== Compounds identified in Italian corn (Zea mays) kernels by LC-MS/MS ==

Maize kernels were extracted with ethanol and analysed by reverse-phase liquid chromatography with positive-mode tandem mass spectrometry. Compounds were named by matching fragment spectra to libraries. Maize grain, especially the bran, contains phenolic amides. In these compounds ferulic or p-coumaric acid is joined to a polyamine or to an aromatic amine such as tyramine or serotonin.

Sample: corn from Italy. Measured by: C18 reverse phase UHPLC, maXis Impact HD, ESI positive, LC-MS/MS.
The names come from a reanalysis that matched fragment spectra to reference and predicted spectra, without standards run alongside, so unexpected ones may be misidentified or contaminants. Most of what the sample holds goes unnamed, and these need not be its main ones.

- Adenosine
- Dicoumaroylspermidine
- Diferuloylputrescine
- Diferuloylspermidine
- Feruloylputrescine
- Feruloyltyramine
- N-p-Coumaroylserotonin
- Phenylalanine

Most identifications are hydroxycinnamic acid amides: conjugates of ferulic and coumaric acid with putrescine, spermidine, tyramine and serotonin. Diferuloylputrescine and related amides are characteristic of maize kernels. They sit mainly in the outer layers of the grain.